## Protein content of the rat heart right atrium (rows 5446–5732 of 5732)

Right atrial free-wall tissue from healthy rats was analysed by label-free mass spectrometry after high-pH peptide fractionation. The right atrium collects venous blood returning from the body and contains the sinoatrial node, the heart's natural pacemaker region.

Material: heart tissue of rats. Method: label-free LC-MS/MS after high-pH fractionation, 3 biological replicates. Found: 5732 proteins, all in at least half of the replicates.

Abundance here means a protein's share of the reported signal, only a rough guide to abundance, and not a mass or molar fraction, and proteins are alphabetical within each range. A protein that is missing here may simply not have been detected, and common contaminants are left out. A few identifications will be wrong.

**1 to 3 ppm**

| gene | protein name |
| --- | --- |
| Alkbh1 | alkB, alkylation repair homolog 1 (E. coli) |
| Asap1 | ArfGAP with SH3 domain, ankyrin repeat and PH domain 1 |
| Ash2l | ash2 (absent, small, or homeotic)-like (Drosophila) |
| Atf7ip | activating transcription factor 7 interacting protein |
| Atg2b | autophagy related 2B |
| Bcl7b | B-cell CLL/lymphoma 7B |
| Bst1 | ADP-ribosyl cyclase/cyclic ADP-ribose hydrolase 2 |
| Casp2 | Caspase-2 |
| Ccdc102a | coiled-coil domain containing 102A |
| Ccdc28a | coiled-coil domain containing 28A |
| Ccdc69 | coiled-coil domain containing 69 |
| Cfhr3 | similar to complement component factor H |
| Csf1r | colony stimulating factor 1 receptor |
| Dchs1 | Protocadherin-16 |
| Dnaaf5 | HEAT repeat containing 2 |
| Dnajc25 | DnaJ (Hsp40) homolog, subfamily C, member 25 |
| Dpep2 | dipeptidase 2 |
| ENSRNOG00000021986 | Uncharacterized protein |
| Exd2 | exonuclease 3-5 domain containing 2 |
| Fam89b | Leucine repeat adapter protein 25 |
| Ghr | Growth hormone receptor |
| Glyctk | Glycerate kinase |
| Gnl3 | Guanine nucleotide-binding protein-like 3 |
| Gpihbp1 | glycosylphosphatidylinositol anchored high density lipoprotein binding protein 1 |
| Gstt1 | Glutathione S-transferase theta-1 |
| Hdac5 | histone deacetylase 5 |
| Kcnq1 | potassium voltage-gated channel, KQT-like subfamily, member 1 |
| Ltbp3 | latent transforming growth factor beta binding protein 3 |
| Malsu1 | mitochondrial assembly of ribosomal large subunit 1 |
| Med23 | mediator complex subunit 23 |
| Mfsd6 | major facilitator superfamily domain containing 6 |
| Mgrn1 | mahogunin ring finger 1, E3 ubiquitin protein ligase |
| Mid1 | E3 ubiquitin-protein ligase Midline-1 |
| Mphosph6 | M phase phosphoprotein 6 |
| Mvd | mevalonate (diphospho) decarboxylase |
| Nab1 | NGFI-A-binding protein 1 |
| Nat10 | N-acetyltransferase 10 (GCN5-related) |
| Ncbp2 | nuclear cap binding protein subunit 2 |
| Ncoa1 | nuclear receptor coactivator 1 |
| Ncor2 | nuclear receptor co-repressor 2 |
| Nfkbib | nuclear factor of kappa light polypeptide gene enhancer in B-cells inhibitor, beta |
| Nfyb | Nuclear transcription factor Y subunit beta |
| Nkx2-5 | NK2 homeobox 5 |
| Nmnat1 | nicotinamide nucleotide adenylyltransferase 1 |
| Os9 | Protein OS-9 |
| Pbrm1 | polybromo 1 |
| Pdzd11 | PDZ domain containing 11 |
| Pgap1 | GPI inositol-deacylase |
| Phactr4 | phosphatase and actin regulator 4 |
| Pikfyve | phosphoinositide kinase, FYVE finger containing |
| Plcg2 | phospholipase C, gamma 2 |
| Plod2 | procollagen lysine, 2-oxoglutarate 5-dioxygenase 2 |
| Pole4 | polymerase (DNA-directed), epsilon 4, accessory subunit |
| Pqbp1 | polyglutamine binding protein 1 |
| Psmd10 | proteasome (prosome, macropain) 26S subunit, non-ATPase, 10 |
| Ptprs | Receptor-type tyrosine-protein phosphatase S |
| R3hcc1 | R3H domain and coiled-coil containing 1 |
| Rcan1 | Calcipressin-1 |
| Rem1 | RAS (RAD and GEM)-like GTP-binding 1 |
| RGD1304567 | similar to RIKEN cDNA A430005L14 |
| RGD1305178 | similar to Hypothetical protein MGC11690 |
| RGD1560129 | protein FAM122B-like |
| Rhoq | ras homolog family member Q |
| Rps6kb2 | ribosomal protein S6 kinase, polypeptide 2 |
| Rxrb | retinoid X receptor beta |
| Slc33a1 | Acetyl-coenzyme A transporter 1 |
| Slc39a14 | solute carrier family 39 (zinc transporter), member 14 |
| Smoc1 | SPARC related modular calcium binding 1 |
| Stard13 | StAR-related lipid transfer (START) domain containing 13 |
| Stim2 | stromal interaction molecule 2 |
| Ston1 | stonin 1 |
| Strada | STE20-related kinase adaptor alpha |
| Sumf2 | sulfatase modifying factor 2 |
| Tanc2 | tetratricopeptide repeat, ankyrin repeat and coiled-coil containing 2 |
| Tbc1d20 | TBC1 domain family, member 20 |
| Thbs3 | thrombospondin 3 |
| Thbs4 | thrombospondin 4 |
| Traf7 | TNF receptor-associated factor 7, E3 ubiquitin protein ligase |
| Trub2 | TruB pseudouridine (psi) synthase family member 2 |
| Ttc5 | Tetratricopeptide repeat protein 5 |
| Wdr47 | WD repeat domain 47 |
| Zmynd8 | zinc finger, MYND-type containing 8 |

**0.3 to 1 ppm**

| gene name | protein |
| --- | --- |
| Abcb4 | ATP-binding cassette, subfamily B (MDR/TAP), member 4 |
| Abcc8 | ATP-binding cassette sub-family C member 8 |
| Abl2 | ABL proto-oncogene 2, non-receptor tyrosine kinase |
| Amz2 | archaelysin family metallopeptidase 2 |
| Ankh | ANKH inorganic pyrophosphate transport regulator |
| Apol11a | apolipoprotein L 11a |
| Apol9a | apolipoprotein L 9a |
| Arf2 | ADP-ribosylation factor 2 |
| Arhgap12 | Rho GTPase activating protein 12 |
| Arl2bp | ADP-ribosylation factor-like protein 2-binding protein |
| Arsk | Arylsulfatase K |
| Ascc3 | activating signal cointegrator 1 complex subunit 3 |
| Asns | Asparagine synthetase [glutamine-hydrolyzing] |
| Asnsd1 | asparagine synthetase domain containing 1 |
| Ass1 | argininosuccinate synthase 1 |
| Atg2a | autophagy related 2A |
| Atm | ATM serine/threonine kinase |
| B4galt1 | UDP-Gal:betaGlcNAc beta 1,4- galactosyltransferase, polypeptide 1 |
| Bfar | Bifunctional apoptosis regulator |
| Bloc1s4 | biogenesis of lysosomal organelles complex-1, subunit 4, cappuccino |
| Bmp2k | BMP2 inducible kinase |
| Btnl9 | similar to butyrophilin 3 |
| C1galt1c1 | C1GALT1-specific chaperone 1 |
| C1qtnf7 | C1q and tumor necrosis factor related protein 7 |
| C2cd2 | C2 calcium-dependent domain containing 2 |
| Ca8 | Carbonic anhydrase-related protein |
| Calhm2 | Calcium homeostasis modulator protein 2 |
| Camsap2 | Calmodulin-regulated spectrin-associated protein 2 |
| Casc3 | cancer susceptibility candidate 3 |
| Cbp | phosphoprotein membrane anchor with glycosphingolipid microdomains 1 |
| Ccm2 | cerebral cavernous malformation 2 |
| Cgn | cingulin |
| Chchd7 | coiled-coil-helix-coiled-coil-helix domain containing 7 |
| Ciz1 | CDKN1A interacting zinc finger protein 1 |
| Cmtm4 | CKLF-like MARVEL transmembrane domain containing 4 |
| Cpa3 | carboxypeptidase A3, mast cell |
| Cpxm1 | carboxypeptidase X (M14 family), member 1 |
| Crtc2 | CREB regulated transcription coactivator 2 |
| Csrp2 | cysteine and glycine-rich protein 2 |
| Cuedc1 | CUE domain containing 1 |
| Cyp2t1 | cytochrome P450, family 2, subfamily t, polypeptide 1 |
| Cyp51a1 | Lanosterol 14-alpha demethylase |
| Dcbld2 | discoidin, CUB and LCCL domain containing 2 |
| Ddr1 | discoidin domain receptor tyrosine kinase 1 |
| Ddx28 | DEAD (Asp-Glu-Ala-Asp) box polypeptide 28 |
| Ddx41 | DEAD (Asp-Glu-Ala-Asp) box polypeptide 41 |
| Dgka | diacylglycerol kinase, alpha |
| Dnajb9 | DnaJ homolog subfamily B member 9 |
| Dnase2 | Deoxyribonuclease-2-alpha |
| Dnmt1 | DNA (cytosine-5-)-methyltransferase 1 |
| Dock5 | dedicator of cytokinesis 5 |
| Dok7 | docking protein 7 |
| Dph1 | diphthamide biosynthesis 1 |
| Dpyd | dihydropyrimidine dehydrogenase |
| Dvl3 | dishevelled segment polarity protein 3 |
| Dyrk2 | dual-specificity tyrosine-(Y)-phosphorylation regulated kinase 2 |
| Eef2k | Eukaryotic elongation factor 2 kinase |
| Eif1ad | Probable RNA-binding protein EIF1AD |
| Eif5a2 | eukaryotic translation initiation factor 5A2 |
| ENSRNOG00000049685 | Uncharacterized protein |
| ENSRNOG00000050530 | RUN and FYVE domain-containing protein 2-like |
| Ep400 | E1A binding protein p400 |
| Eral1 | Era-like 12S mitochondrial rRNA chaperone 1 |
| Fam151b | family with sequence similarity 151, member B |
| Fam175a | family with sequence similarity 175, member A |
| Fam76b | family with sequence similarity 76, member B |
| Fat1 | FAT atypical cadherin 1 |
| Fbxl22 | F-box and leucine-rich repeat protein 22 |
| Fbxo38 | F-box protein 38 |
| Fcer1g | Fc fragment of IgE, high affinity I, receptor for |
| Fnbp1l | formin binding protein 1-like |
| Fras1 | Fraser extracellular matrix complex subunit 1 |
| Gale | UDP-galactose-4-epimerase |
| Gas7 | growth arrest specific 7 |
| Gemin5 | gem (nuclear organelle) associated protein 5 |
| Glurr | Uncharacterized protein |
| Gpatch11 | G patch domain containing 11 |
| Gtf2e2 | general transcription factor IIE, polypeptide 2, beta |
| Gtf3c2 | general transcription factor IIIC, polypeptide 2, beta |
| Gtf3c3 | general transcription factor IIIC, polypeptide 3 |
| Heatr3 | HEAT repeat containing 3 |
| Helb | helicase (DNA) B |
| Hmg20a | high mobility group 20A |
| Igfbp4 | Insulin-like growth factor-binding protein 4 |
| Inpp5d | inositol polyphosphate-5-phosphatase D |
| Ireb2 | Iron-responsive element-binding protein 2 |
| Irs1 | insulin receptor substrate 1 |
| Itgb1bp1 | integrin beta 1 binding protein 1 |
| Jmjd8 | jumonji domain containing 8 |
| Kcnj8 | ATP-sensitive inward rectifier potassium channel 8 |
| Lacc1 | laccase (multicopper oxidoreductase) domain containing 1 |
| Lig4 | ligase IV, DNA, ATP-dependent |
| Lmbrd2 | LMBR1 domain containing 2 |
| Lnx2 | ligand of numb-protein X 2 |
| LOC681367 | hypothetical protein LOC681367 |
| Lrch1 | leucine-rich repeats and calponin homology (CH) domain containing 1 |
| Lrrc1 | leucine rich repeat containing 1 |
| Lrrc17 | leucine rich repeat containing 17 |
| Man1c1 | mannosidase, alpha, class 1C, member 1 |
| Map3k7 | Mitogen-activated protein kinase kinase kinase 7 |
| Mapk7 | mitogen-activated protein kinase 7-like |
| Mast2 | microtubule associated serine/threonine kinase 2 |
| Mboat7 | lysophospholipid acyltransferase 7-like |
| Mettl17 | methyltransferase like 17 |
| Mlf1 | myeloid leukemia factor 1 |
| Msh6 | mutS homolog 6 |
| Mtrr | 5-methyltetrahydrofolate-homocysteine methyltransferase reductase |
| Mvb12a | multivesicular body subunit 12A |
| Nbn | nibrin |
| Nme6 | NME/NM23 nucleoside diphosphate kinase 6 |
| Nol7 | nucleolar protein 7 |
| Nosip | nitric oxide synthase interacting protein |
| Notch1 | Neurogenic locus notch homolog protein 1 |
| Nt5m | 5,3-nucleotidase, mitochondrial |
| Nudt7 | nudix (nucleoside diphosphate linked moiety X)-type motif 7 |
| Ocrl | oculocerebrorenal syndrome of Lowe |
| Pard3 | Partitioning defective 3 homolog |
| Parn | poly(A)-specific ribonuclease |
| Pawr | PRKC, apoptosis, WT1, regulator |
| Paxbp1 | PAX3 and PAX7 binding protein 1 |
| Pcdhgc3 | protocadherin gamma subfamily A, 12 |
| Phf11 | PHD finger protein 11 |
| Pla2g16 | phospholipase A2, group XVI |
| Plcl2 | phospholipase C-like 2 |
| Plekhb2 | pleckstrin homology domain containing, family B (evectins) member 2 |
| Plscr2 | phospholipid scramblase 2 |
| Pogz | pogo transposable element with ZNF domain |
| Polr2l | similar to DNA-directed RNA polymerase II 7.6 kDa polypeptide (RPB10) (RPB7.6) (RPABC5) |
| Polr3b | polymerase (RNA) III (DNA directed) polypeptide B |
| Polr3f | polymerase (RNA) III (DNA directed) polypeptide F |
| Ppil4 | peptidylprolyl isomerase (cyclophilin)-like 4 |
| Ppt2 | palmitoyl-protein thioesterase 2 |
| Prpf18 | Pre-mRNA-splicing factor 18 |
| Prps2 | phosphoribosyl pyrophosphate synthetase 2 |
| Ptpn7 | Tyrosine-protein phosphatase non-receptor type 7 |
| Pxdc1 | PX domain containing 1 |
| Pxk | PX domain-containing protein kinase-like protein |
| R3hdm2 | R3H domain containing 2 |
| Ralbp1 | ralA binding protein 1 |
| Rbm42 | RNA-binding protein 42 |
| Rcor1 | REST corepressor 1-like |
| RGD1307554 | similar to CG16812-PA |
| Rgma | repulsive guidance molecule family member A |
| Rhod | ras homolog family member D |
| Rin3 | Ras and Rab interactor 3 |
| Rnf170 | ring finger protein 170 |
| Rpp40 | ribonuclease P/MRP 40 subunit |
| Scel | sciellin |
| Shb | Src homology 2 domain containing adaptor protein B |
| Shtn1 | similar to 4930506M07Rik protein |
| Slc15a4 | solute carrier family 15 (oligopeptide transporter), member 4 |
| Slc22a23 | Solute carrier family 22 member 23 |
| Slc37a1 | solute carrier family 37 (glucose-6-phosphate transporter), member 1 |
| Slc38a3 | Sodium-coupled neutral amino acid transporter 3 |
| Slc67a1 | Solute carrier family 22 member 18 |
| Smad3 | Mothers against decapentaplegic homolog 3 |
| Smg5 | SMG5 nonsense mediated mRNA decay factor |
| Smg7 | SMG7 nonsense mediated mRNA decay factor |
| Snrk | SNF related kinase |
| Snx30 | sorting nexin family member 30 |
| Sp3 | Sp3 transcription factor |
| Spats2 | spermatogenesis associated, serine-rich 2 |
| Srf | serum response factor (c-fos serum response element-binding transcription factor) |
| Srsf9 | Serine/arginine-rich splicing factor 9 |
| Tab2 | TGF-beta-activated kinase 1 and MAP3K7-binding protein 2 |
| Taf4a | LOC682097 protein |
| Tarbp2 | RISC-loading complex subunit TARBP2 |
| Tbc1d10b | TBC1 domain family, member 10b |
| Tbc1d8 | TBC1 domain family, member 8 |
| Tcp11l1 | t-complex 11, testis-specific-like 1 |
| Tenm4 | teneurin transmembrane protein 4 |
| Tfb1m | transcription factor B1, mitochondrial |
| Thoc5 | THO complex 5 |
| Tia1 | TIA1 cytotoxic granule-associated RNA binding protein |
| Tinagl1 | tubulointerstitial nephritis antigen-like 1 |
| Tmem168 | transmembrane protein 168 |
| Tmem192 | transmembrane protein 192 |
| Tmem41a | transmembrane protein 41a |
| Tmod3 | tropomodulin 3 |
| Trim16 | tripartite motif-containing 16 |
| Trmt61a | tRNA (adenine(58)-N(1))-methyltransferase catalytic subunit TRMT61A |
| Ttc27 | tetratricopeptide repeat domain 27 |
| Ttc33 | tetratricopeptide repeat domain 33 |
| Ttc9 | tetratricopeptide repeat domain 9 |
| Tubgcp4 | tubulin, gamma complex associated protein 4 |
| Tyk2 | tyrosine kinase 2 |
| Ube2e3 | ubiquitin-conjugating enzyme E2E 3 |
| Ufsp1 | ufm1-specific protease 1-like |
| Ushbp1 | Harmonin-binding protein USHBP1 |
| Usp38 | ubiquitin specific peptidase 38 |
| Uvrag | UV radiation resistance associated gene |
| Was | Wiskott-Aldrich syndrome |
| Wdr20 | WD repeat domain 20 |
| Wdr45 | WD repeat domain 45 |
| Wwox | WW domain-containing oxidoreductase |
| Ybx2 | Y box binding protein 2 |
| Zeb2 | zinc finger E-box binding homeobox 2 |
| Zfyve21 | zinc finger, FYVE domain containing 21 |
| Zhx3 | Zinc fingers and homeoboxes protein 3 |
| Zmat2 | zinc finger, matrin type 2 |
| Zmym3 | zinc finger, MYM-type 3 |
| Znrf1 | zinc and ring finger 2 |

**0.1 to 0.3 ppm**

| gene | name |
| --- | --- |
| Birc2 | baculoviral IAP repeat-containing 2 |
| Osbpl7 | oxysterol binding protein-like 7 |
| Sh3bp4 | SH3-domain binding protein 4 |